Arabidopsis thaliana EMB1796 (Pentatricopeptide repeat-containing protein At3g49240, mitochondrial)

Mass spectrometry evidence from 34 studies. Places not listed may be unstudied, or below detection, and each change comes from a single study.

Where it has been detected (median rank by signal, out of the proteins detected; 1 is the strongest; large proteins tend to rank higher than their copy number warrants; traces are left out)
- cell suspension culture: #670 of 4800 (1 study)
- mature pollen: #630 of 3700 (1 study)
- cultured cells: #1000 of 3500 (3 studies, 880 to 1500)
- embryo: #810 of 1900 (1 study)
- whole plant: #1900 of 4900 (3 studies, 830 to 4400)
- root: #2400 of 6600 (5 studies, 1100 to 2500)
- seedling: #2400 of 5400 (9 studies, middle half 2100 to 2800)
- seed: #2900 of 7800 (1 study)
- shoot: #2600 of 6000 (3 studies, 2000 to 2700)
- rosette: #2700 of 4600 (2 studies, 2200 to 3200)

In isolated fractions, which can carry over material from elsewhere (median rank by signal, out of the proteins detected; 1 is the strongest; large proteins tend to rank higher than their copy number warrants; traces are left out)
- cell suspension culture, soluble fraction: #770 of 6000 (1 study)

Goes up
- leaves of mature rosette of Arabidopsis thaliana; ciaf1-1 mutant vs wild type Col-0: 1.3x (n=2)
- seeds of Arabidopsis thaliana accession Col-0; imbibed (48 h) vs after-ripened seeds, monosomal fraction: 2.9x (n=3)
- 8-day-old dark-grown seedlings of Arabidopsis thaliana; lon1-1 mutant vs wild type Col-0: 2.2x (n=3)

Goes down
- Arabidopsis thaliana Col-0 plants; nitrogen starvation vs control with nitrogen: 1.8x (n=4)
- Arabidopsis thaliana plants; carbon starvation vs control with carbon, in atg5 knockout: 3.8x (n=4)
- Arabidopsis thaliana plants; nitrogen starvation vs control with nitrogen, in atg5 knockout: 3.1x (n=4)
- Arabidopsis thaliana plants; nitrogen starvation vs control with nitrogen, in atg7 knockout: 3.7x (n=4); this study has 2 more such comparisons

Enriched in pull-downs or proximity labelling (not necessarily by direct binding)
- mitochondria from flower buds of Arabidopsis thaliana expressing the IMTACT construct; IMTACT affinity-purified vs crude mitochondrial fraction, flower buds: 2.4x (n=4)
- anti-HA pull-downs from mitochondria purified from Arabidopsis thaliana; mtIF3-HA pull-down vs wild-type control pull-down: 6.3x (n=2)
- mRACE affinity purifications from seedlings of Arabidopsis thaliana; mRACE pull-down of MTF-labelled mitochondria vs wild-type negative control, seedlings: 2.6x (n=4)
- anti-GFP pull-downs from Arabidopsis thaliana seedlings; GFP-FREE1 pull-down vs GFP alone: quantified only in GFP-FREE1 (n=3)
- anti-GFP pull-downs from Arabidopsis thaliana seedlings; GFP-AGO1 pull-down vs Col-0 (no GFP) control pull-down, both after 1 h at 37°C: quantified only in GFP-AGO1 bait (n=4)
- streptavidin pull-downs from 7-day-old Arabidopsis thaliana seedlings expressing TurboID-Venus-ROP6 vs streptavidin pull-downs from 7-day-old Arabidopsis thaliana seedlings expressing TurboID-YFP; TurboID-ROP6 pull-down vs TurboID-YFP alone, both mock-treated: quantified only in ROP6 mock (n=3)